Klebsiella pneumoniae hpaE – 4-hydroxyphenylacetate catabolism

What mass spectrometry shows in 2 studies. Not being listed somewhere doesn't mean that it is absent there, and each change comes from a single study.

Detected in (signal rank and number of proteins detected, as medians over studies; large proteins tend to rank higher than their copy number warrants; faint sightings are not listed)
• cultured cells; #1200 of 1900 (2 studies, 1100 to 1300)

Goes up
• resistant vs sensitive strain, both grown with 5.8 µmol/L PaDBS1R1 [PaDBS1R1-resistant Klebsiella pneumoniae grown in LB medium vs PaDBS1R1-sensitive Klebsiella pneumoniae grown in LB medium]: 2.5x (n=3)

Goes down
• PaDBS1R1 (5.8 µmol/L) vs untreated, in sensitive strain [PaDBS1R1-sensitive Klebsiella pneumoniae grown in LB medium]: 1.9x (n=3)